# Arachidonate 5-lipoxygenase-activating protein (ALOX5AP) in Homo sapiens

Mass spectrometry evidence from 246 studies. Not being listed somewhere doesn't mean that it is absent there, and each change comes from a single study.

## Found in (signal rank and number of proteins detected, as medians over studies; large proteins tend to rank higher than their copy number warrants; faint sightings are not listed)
- CD4+ CAR-T cells	rank 42 of 5100 (1 study)
- iPSC-derived microglia	rank 50 of 6500 (3 studies, 36 to 1400)
- CD8+ CAR-T cells	rank 76 of 6400 (1 study)
- blood neutrophils	rank 110 of 3500 (10 studies, middle half 89 to 170)
- CD8+ T cell clones	rank 110 of 2800 (1 study)
- NB4 cells	rank 150 of 3800 (1 study)
- microglia	rank 240 of 7200 (1 study)
- pelvis	rank 280 of 5400 (1 study)
- thrombus	rank 190 of 2300 (1 study)
- chronic lymphocytic leukemia cells	rank 280 of 3800 (3 studies, 160 to 800)
- neutrophils	rank 260 of 3100 (4 studies, 120 to 1400)
- gingival crevicular fluid (Homo sapiens with microbial community)	rank 240 of 2500 (1 study)
- lung alveoli	rank 210 of 1700 (1 study)
- iPSC-derived macrophages	rank 380 of 5300 (3 studies, 280 to 510)
- peripheral blood mononuclear cells	rank 440 of 5900 (5 studies, 280 to 3200)
- sputum	rank 270 of 2200 (2 studies, 36 to 500)
- lung adenocarcinoma	rank 430 of 4800 (2 studies, 380 to 480)
- bone marrow	rank 380 of 3800 (2 studies, 350 to 420)
- blood	rank 370 of 3400 (1 study)
- pelvis bone marrow	rank 480 of 5500 (1 study)
- Mono-Mac-6 cells	rank 520 of 6000 (1 study)
- MM6 cells	rank 520 of 5900 (1 study)
- thoracic aorta	rank 570 of 6800 (1 study)
- B cells	rank 380 of 2900 (3 studies, 62 to 3200)
- adipose tissue mast cells	rank 390 of 3000 (1 study)
- CD4+ T cells	rank 650 of 7700 (3 studies, 640 to 1900)
- vertebra	rank 600 of 5700 (1 study)
- vertebra bone marrow	rank 590 of 5400 (1 study)
- T cells	rank 540 of 4200 (6 studies, 100 to 2000)
- skin mast cells	rank 450 of 2900 (1 study)
- macrophages	rank 520 of 3900 (1 study)
- epithelium overlying fibroblastic foci	rank 430 of 2500 (1 study)
- regulatory T cells	rank 510 of 3100 (1 study)
- liver metastasis	rank 800 of 7000 (1 study)
- 3D bone model	rank 560 of 3300 (1 study)
- AML blasts	rank 730 of 5800 (2 studies, 270 to 1200)
- drain fluid	rank 380 of 1500 (1 study)
- monocytes (Homo sapiens with Zika virus)	rank 520 of 2800 (1 study)
- jejunal enterocytes	rank 780 of 6200 (1 study)
- lung	rank 770 of 5800 (5 studies, 580 to 3500)
- alveoli	rank 380 of 1400 (1 study)
- tonsil	rank 720 of 5000 (1 study)
- surgical drain fluid	rank 420 of 1700 (1 study)
- head and neck squamous cell carcinoma tumor	rank 990 of 9200 (1 study)
- SIG-M5 cells	rank 800 of 5800 (1 study)
- skull bone marrow	rank 750 of 4300 (1 study)
- jejunal mucosa	rank 920 of 6400 (1 study)
- THP-1 macrophages	rank 840 of 4800 (6 studies, 63 to 2500)
- carotid atherosclerotic plaque	rank 810 of 4400 (1 study)
- leukocytes	rank 360 of 880 (1 study)
- monocytes	rank 670 of 2800 (3 studies, 270 to 1200)
- naive B cells	rank 750 of 3300 (2 studies, 300 to 1200)
- low-density neutrophils	rank 740 of 3200 (1 study)
- intermediate monocytes	rank 850 of 4100 (1 study)
- meninges	rank 750 of 3100 (1 study)
- skull	rank 900 of 4200 (2 studies, 690 to 1100)
- temporal artery	rank 920 of 4200 (1 study)
- CD8+ T cells	rank 750 of 2600 (3 studies, 370 to 760)
- lung tumor	rank 1200 of 6600 (3 studies, 770 to 1400)
- MOLM-13 cells	rank 1300 of 7600 (2 studies, 1200 to 1400)
- monocyte-derived macrophages	rank 1200 of 5700 (7 studies, 160 to 2600)
- HL-60 cells	rank 1200 of 5400 (3 studies, 970 to 3300)
- memory T cells	rank 1200 of 5500 (1 study)
- MV4-11 cells	rank 1300 of 6700 (5 studies, 640 to 2200)
- wound fluid	rank 460 of 750 (1 study)
- bile duct	rank 1200 of 4600 (1 study)
- AML cells	rank 1300 of 6000 (3 studies, 340 to 1900)
- conventional CD4+ T cells	rank 950 of 3000 (1 study)
- induced regulatory T cells	rank 1000 of 3500 (1 study)
- CD3+ T cells	rank 990 of 3100 (1 study)
- epiretinal membrane	rank 600 of 1200 (1 study)
- mature scar	rank 680 of 1400 (1 study)
- OCI-AML2 cells	rank 1300 of 5200 (2 studies, 1200 to 1500)
- gastric tumor tissue immune cells	rank 740 of 1600 (1 study)
- skin-derived mast cells	rank 1200 of 4100 (1 study)
- metastatic tumor	rank 860 of 2100 (1 study)
- honeycomb cyst airway	rank 1100 of 3500 (1 study)
- Ramos cells	rank 1400 of 5400 (4 studies, 810 to 2400)
- occipital artery	rank 1300 of 4200 (1 study)
- PL-21 cells	rank 1500 of 5700 (1 study)
- fibroblastic foci	rank 890 of 2000 (2 studies, 840 to 930)
- high-grade glioma	rank 1400 of 4600 (1 study)
- CD4+CCR6+ T cells	rank 1400 of 5000 (1 study)
- rectal cancer	rank 1300 of 4000 (1 study)
- THP-1 cells	rank 1600 of 6000 (11 studies, middle half 1100 to 1700)
- melanoma	rank 1600 of 6100 (2 studies, 730 to 2500)
- pancreatic tumor stroma	rank 910 of 1900 (1 study)
- adrenal gland	rank 1700 of 6300 (3 studies, 1500 to 2500)
- naive T cells	rank 1600 of 5400 (1 study)
- leukemic stem/progenitor cells	rank 1900 of 7800 (1 study)
- PLB-985 cells	rank 1700 of 5900 (1 study)
- urine	rank 1100 of 2300 (1 study)
- olfactory bulb	rank 1400 of 3300 (1 study)
- colon	rank 1600 of 4600 (4 studies, 450 to 2800)
- ocular surface	rank 970 of 1600 (1 study)
- small airway	rank 1300 of 2600 (1 study)
- colon goblet cells	rank 2000 of 6800 (1 study)
- AMO-1 cells	rank 1800 of 5300 (1 study)
- colorectal tumor	rank 2000 of 6100 (3 studies, 1400 to 3800)
- meningioma	rank 1200 of 2100 (1 study)
- urinary bladder	rank 1700 of 4600 (1 study)
- activated CD4+ T cells	rank 1500 of 3400 (1 study)
- subcutaneous adipose tissue	rank 1800 of 4800 (2 studies, 1700 to 1900)
- Jurkat cells	rank 2200 of 7500 (6 studies, 1200 to 3100)
- sperm	rank 2100 of 6300 (2 studies, 1700 to 2400)
- pancreatic tumor	rank 2400 of 8200 (2 studies, 1300 to 3500)
- ovarian tumor	rank 2300 of 7300 (3 studies, 1800 to 3900)
- pancreas	rank 2200 of 6300 (2 studies, 1800 to 2600)
- kidney tubules	rank 1900 of 5000 (1 study)
- olfactory mucosa	rank 1600 of 3300 (1 study)
- pancreatic stroma	rank 2000 of 5300 (1 study)
- craniopharyngioma	rank 2000 of 5300 (1 study)
- exocrine pancreas	rank 2200 of 5800 (2 studies, 1600 to 2800)
- ileum	rank 1700 of 3500 (1 study)
- B-ALL cells	rank 1300 of 1800 (1 study)
- umbilical cord blood	rank 1400 of 2200 (1 study)
- pancreatic tumor epithelium	rank 1700 of 3200 (1 study)
- pancreatic islets	rank 2500 of 6900 (1 study)
- kidney	rank 2100 of 4600 (2 studies, 770 to 3400)
- Burkitt lymphoma tumor	rank 2200 of 4900 (1 study)
- skin	rank 2200 of 4700 (5 studies, 790 to 2300)
- sonicate fluid	rank 1700 of 2700 (1 study)
- peripheral blood leukemia cells	rank 2500 of 5700 (2 studies, 1900 to 3000)
- ML-2 cells	rank 2500 of 5800 (1 study)
- exocrine pancreas parenchyma	rank 2600 of 5900 (1 study)
- substantia nigra	rank 2400 of 5000 (2 studies, 2100 to 2700)
- mobilized peripheral blood CD34+ cells	rank 3100 of 8300 (1 study)
- thymus	rank 1900 of 3100 (1 study)
- breast	rank 2800 of 6600 (2 studies, 2200 to 3300)
- liver	rank 2400 of 4800 (7 studies, 1200 to 3600)
- ovarian carcinoma	rank 2300 of 4400 (1 study)
- metastatic pancreatic ductal adenocarcinoma tumor	rank 3100 of 7000 (1 study)
- CD34+ bone marrow cells	rank 2400 of 4100 (1 study)
- medulloblastoma	rank 3300 of 8200 (1 study)
- thyroid gland	rank 2400 of 4100 (2 studies, 2100 to 2600)
- medulloblastoma tumor	rank 3400 of 8300 (1 study)
- cerebral cortex	rank 2800 of 5500 (1 study)
- tumor	rank 3000 of 6200 (1 study)
- U937 cells	rank 2800 of 5400 (6 studies, 1900 to 3500)
- entorhinal cortex	rank 2600 of 4800 (1 study)
- breast tumor	rank 2300 of 3700 (4 studies, 770 to 3700)
- brain	rank 2800 of 4900 (2 studies, 2100 to 3600)
- JeKo-1 cells	rank 3000 of 5500 (1 study)
- SU.86.86 cells	rank 3600 of 7900 (1 study)
- KG-1 cells	rank 3300 of 6000 (1 study)
- myocardium	rank 3300 of 6000 (1 study)
- OCI-AML3 cells	rank 3100 of 5200 (2 studies, 2700 to 3500)
- colon mucosa	rank 2800 of 4200 (1 study)
- heart left ventricle	rank 3600 of 6800 (2 studies, 2500 to 4800)
- lymphoma cell lines	rank 4300 of 9100 (1 study)
- temporal cortex	rank 3300 of 5300 (1 study)
- transplanted colon organoids	rank 3900 of 6700 (1 study)
- perirhinal cortex	rank 3400 of 4900 (1 study)
- kidney cortex	rank 4100 of 6200 (1 study)
- SEM cells	rank 5000 of 8100 (1 study)
- synovial membrane	rank 4800 of 7000 (1 study)
- pancreatic neuroendocrine neoplasm	rank 4800 of 7000 (1 study)
- Merkel cell carcinoma xenograft tumor (Homo sapiens with Mus musculus)	rank 6700 of 11000 (1 study)

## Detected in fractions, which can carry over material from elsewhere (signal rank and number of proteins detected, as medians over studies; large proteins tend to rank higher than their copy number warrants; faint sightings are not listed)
- P493-6 cells, membranes	rank 20 of 2700 (1 study)
- lung, extracellular vesicles	rank 70 of 1800 (1 study)
- THP-1 macrophages, lipid droplets	rank 140 of 1600 (1 study)
- lung, soluble fraction	rank 170 of 2300 (1 study)
- lung, insoluble fraction	rank 180 of 1400 (1 study)
- PLB-985 cells, extracellular vesicles (Homo sapiens with Aspergillus fumigatus)	rank 420 of 1500 (1 study)
- PLB-985 cells, extracellular vesicles	rank 430 of 1500 (1 study)
- KE-37 cells, centrosomes	rank 810 of 3000 (1 study)
- cerebral cortex, microvessels	rank 1600 of 6100 (1 study)

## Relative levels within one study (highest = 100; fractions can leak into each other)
- haematopoietic and lymphoid cancer cell lines 100, upper aerodigestive tract cancer cell lines 40, biliary tract cancer cell lines 23, soft tissue cancer cell lines 21, down to autonomic ganglia cancer cell lines 12
- Kupffer cells 100, hepatic stellate cells 1
- Mono-Mac-6 cells 100, MM6 cells 93, SIG-M5 cells 56, MM1 cells 39, down to SET-2 cells 1
- TANOUE cells 100, SEM cells 95, MN-60 cells 91, DND-41 cells 79, down to NALM-16 cells 23
- Jurkat cells 100
- pelvis 100, vertebra 52, skull 38
- stromal vascular fraction 100, white adipose tissue 9, adipocytes 2

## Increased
- colorectal adenocarcinoma vs matched benign colonic mucosa [colorectal adenocarcinoma tissue of colorectal cancer patients vs colonic mucosa of colorectal cancer patients]: 3.6× (n=15)
- toxic epidermal necrolysis vs healthy skin [pan-cytokeratin-positive keratinocytes laser-microdissected from FFPE skin biopsies of people]: 2.2× (n=5)
- 14 days on 2D polystyrene vs day 0 [CD34-positive hematopoietic stem cells from mobilized peripheral blood of healthy donors, expanded in vitro]: 6.1× (n=4)
- 14 days on 3D PDMS scaffolds vs day 0 [CD34-positive hematopoietic stem cells from mobilized peripheral blood of healthy donors, expanded in vitro]: 3.1× (n=4)
- sodium butyrate (0.5 mM, 5 days) vs undifferentiated [human HL-60 clone 15 cells]: 1.9× (n=4)
- FT709 (10 µM, 24 h) vs DMSO [human MiaPaCa-2 pancreatic cancer cells]: 1.9× (n=6)
- WEHI-092 (10 µM, 24 h) vs DMSO [human MiaPaCa-2 pancreatic cancer cells]: 2.2× (n=5)
- M1 polarization (LPS + IFN-gamma) vs M2 polarization (IL-4 + IL-13) [in vitro polarized macrophages derived from blood monocytes of healthy donors]: 6.5× (n=3)
- CAF-induced MDSC vs immature dendritic cells [monocyte-derived myeloid cells from healthy human blood donors]: 7.3× (n=3)
- late-stage vs early-stage model [bioprinted 3D vascularized placenta barrier tissue models made from primary human trophoblasts and stroma cells]: quantified only in Late primary (n=3)
- CTCF degradation by IAA (24 h) vs untreated [human SEM B-cell acute lymphoblastic leukemia cells carrying an auxin-inducible degron on CTCF]: 1.7× (n=3)
- CTCF degradation by IAA (48 h) vs untreated [human SEM B-cell acute lymphoblastic leukemia cells carrying an auxin-inducible degron on CTCF]: 3.6× (n=3)
- periprosthetic joint infection vs non-infectious arthroplasty failure [sonicate fluid from arthroplasty components removed at revision surgery from people]: 4.4× (n=24)
- semantic dementia vs non-demented controls [laser-microdissected grey matter of temporal cortex from human post-mortem brain]: 1.6× (n=22)
- PMA-differentiated M0 macrophages vs undifferentiated THP-1 monocytes [PMA-differentiated human THP-1 macrophages vs human THP-1 cells]: 52× (n=3)
- prostratin vs untreated [human U1 promonocytic cells latently infected with HIV-1]: 2.9× (n=3)
- DON vs untreated [human U1 promonocytic cells latently infected with HIV-1]: 2.7× (n=3)
- DON plus prostratin vs untreated [human U1 promonocytic cells latently infected with HIV-1]: 3.3× (n=3)
- prostratin vs untreated [human U937 promonocytic cells]: 1.4× (n=3)
- DON plus prostratin vs untreated [human U937 promonocytic cells]: 1.7× (n=3)
- stage T2-T3 grade 3 vs stage Ta grade 1 tumours [urothelial bladder cancer tissue from patients]: 3.9× (n=6)
- reconditioning with whole blood vs decellularized [tissue-engineered human veins]: 2× (n=15)

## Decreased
- adrenocortical tumour vs normal adrenal tissue [adrenal gland tissue from children]: 2.5× (n=32)
- EBV infection (2 days) vs uninfected [primary B cells isolated from human peripheral blood and cultured]: 2.4× (n=3)
- EBV infection (4 days) vs uninfected [primary B cells isolated from human peripheral blood and cultured]: 6.7× (n=3)
- EBV infection (7 days) vs uninfected [primary B cells isolated from human peripheral blood and cultured]: 8.5× (n=3)
- EBV infection (14 days) vs uninfected [primary B cells isolated from human peripheral blood and cultured]: 12× (n=3)
- EBV infection (28 days) vs uninfected [primary B cells isolated from human peripheral blood and cultured]: 12× (n=3)
- ML-792 (SUMOi) vs DMSO, 24 h after induction [chromatin fraction of human BLaER1 cells]: 2.6× (n=3)
- 96 h after BCR stimulation vs before stimulation [primary chronic lymphocytic leukemia B cells from peripheral blood of patients, cultured ex vivo]: 1.6× (n=6)
- invasive carcinoma vs FOXJ1-negative epithelium [laser-microdissected epithelial cells from human fallopian tube lesions and high-grade serous carcinoma]: 2× (n=6)
- hepatocellular carcinoma vs intrahepatic cholangiocarcinoma on normal liver [fresh-frozen tumour tissue from patients with liver or bile duct cancers]: 6.9× (n=6)
- lung tumor vs normal tumor-adjacent tissue [lung tissue of non-small cell lung cancer patients]: 1.6× (n=25)
- M1 macrophages vs monocytes [monocyte-derived myeloid cells from healthy human blood donors vs monocytes from healthy human blood donors]: 2× (n=3)
- M2 macrophages vs monocytes [monocyte-derived myeloid cells from healthy human blood donors vs monocytes from healthy human blood donors]: 3.9× (n=3)
- EZH2 inhibitor vs DMSO [human OCI-Ly18 diffuse large B cell lymphoma cells]: 1.7× (n=4)
- chronic vs acute stimulation at day 6 [in vitro stimulated primary human T cells]: 4.1× (n=3)
- chronic vs acute stimulation at day 8 [in vitro stimulated primary human T cells]: 5× (n=3)
- M2-like polarization (IL-4 + IL-13) vs M0 macrophages [PMA-differentiated human THP-1 macrophages]: 1.7× (n=3)

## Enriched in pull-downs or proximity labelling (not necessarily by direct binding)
- WEL028 (1 µM, 48 h) probe pull-down vs DMSO vehicle, FES S700C knock-in [WEL028 probe streptavidin pull-downs from human HL-60 cells differentiated towards macrophages with PMA (16 nM, 48 h)]: quantified only in S700C WEL028 (n=3)
- Cav-1 pull-down vs IgG isotype control pull-down [anti-Cav-1 pull-downs from human XG-21 myeloma cells vs anti-IgG isotype control pull-downs from human XG-21 myeloma cells]: quantified only in Cav-1 IP (n=5)

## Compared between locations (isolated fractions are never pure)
- adipocyte-fraction EVs vs stromal vascular fraction EVs [Homo sapiens extracellular vesicles]: 1.7× lower (n=11)
- primary adipocytes vs stromal vascular fraction [Homo sapiens]: 42× lower (n=7)
- immune-enriched vs tumor-enriched cellular neighborhood [archival FFPE triple-negative breast cancer tissue, laser-microdissected cellular neighborhoods]: 14× higher (n=4)
- MAIT cells vs non-MAIT CD3+ T cells [FACS-sorted T cell populations from peripheral blood of healthy adult volunteers]: 2.3× higher (n=3)
- MAIT cells vs non-MAIT CD8+ T cells [FACS-sorted T cell populations from peripheral blood of healthy adult volunteers]: 2.4× higher (n=3)
- membrane/organelle fraction vs cytosol, resting cells [Homo sapiens CD4+ T cells]: 3× higher (n=3)
- FOXJ1-positive vs FOXJ1-negative epithelium [laser-microdissected epithelial cells from human fallopian tube lesions and high-grade serous carcinoma]: 4× lower (n=25)
- fibroblastic foci vs IPF alveoli [laser-capture microdissected formalin-fixed lung tissue from humans]: 4× lower (n=12)
- stroma vs tumor epithelium [Homo sapiens]: 2.3× higher (n=15)
- regulatory T cells vs conventional CD4+ T cells [Homo sapiens]: 2.4× higher (n=3)
- skull vs pelvis [Homo sapiens]: 2.2× lower (n=15)
- whole adipose tissue vs stromal vascular fraction [Homo sapiens]: 9.8× lower (n=7)